**Hacl 2-hydroxyacyl-CoA lyase in Drosophila melanogaster**

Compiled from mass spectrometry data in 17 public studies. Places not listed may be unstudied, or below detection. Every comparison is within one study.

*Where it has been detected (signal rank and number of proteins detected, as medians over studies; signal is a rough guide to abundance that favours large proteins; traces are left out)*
- S2R+ cells  no. 400 of 4200 (1 study)
- embryo  no. 380 of 1600 (1 study)
- midgut  no. 470 of 1400 (3 studies, 380 to 740)
- flight muscle  no. 740 of 2200 (1 study)
- testis  no. 1300 of 5700 (1 study)
- trachea  no. 470 of 700 (1 study)
- head  no. 1900 of 5300 (3 studies, 1500 to 2000)
- larva  no. 1900 of 5100 (2 studies, 680 to 3200)
- prepupa  no. 2400 of 6900 (1 study)

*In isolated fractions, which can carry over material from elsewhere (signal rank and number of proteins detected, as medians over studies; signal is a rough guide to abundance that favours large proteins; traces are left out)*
- S2 cells, lipid droplets  no. 520 of 4100 (1 study)
- L2-4 cells, membranes  no. 780 of 3900 (1 study)
- L2-4 cells, soluble nuclear extract  no. 870 of 3800 (1 study)
- L2-4 cells, chromatin  no. 880 of 3400 (1 study)

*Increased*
- P. entomophila infection (6 h) vs uninfected, in dissected guts of adult male Drosophila melanogaster: 2-fold (n=5)
- P. entomophila infection (16 h) vs uninfected, in dissected guts of adult male Drosophila melanogaster: 2-fold (n=5)
- P. entomophila infection (16 h) vs uninfected, in dissected guts of adult female Drosophila melanogaster: 2.6-fold (n=5)
- heterozygous atg2 mutation vs mtDNA mutator alone, in whole third instar Drosophila melanogaster larvae: 2-fold (n=4)
- heterozygous dilp1 mutation vs mtDNA mutator alone, in whole third instar Drosophila melanogaster larvae: 1.8-fold (n=4)
- heterozygous tim14 mutation vs mtDNA mutator alone, in whole third instar Drosophila melanogaster larvae: 1.7-fold (n=4)

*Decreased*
- POLγ exonuclease-deficient mtDNA mutator vs tamas wild-type control, in fat body of third instar Drosophila melanogaster larvae: 2.2-fold (n=4)
- POLγ exonuclease-deficient mtDNA mutator vs tamas wild-type control, in whole third instar Drosophila melanogaster larvae: 2.1-fold (n=4)

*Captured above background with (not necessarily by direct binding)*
- anti-dCoREST pull-down vs IgG control, in anti-dCoREST pull-downs from nuclear extracts of Drosophila melanogaster S2 cells: quantified only in anti-dCoREST (n=4)

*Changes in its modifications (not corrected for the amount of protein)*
- K556 SUMOylation (diGly remnant on lysine) (Q7K3B7): 6xHis-SUMO-TR pull-down vs wild-type control pull-down, in ovaries of adult Drosophila melanogaster, Ni-affinity purified and K-GG enriched: quantified only in His-SUMO (n=3)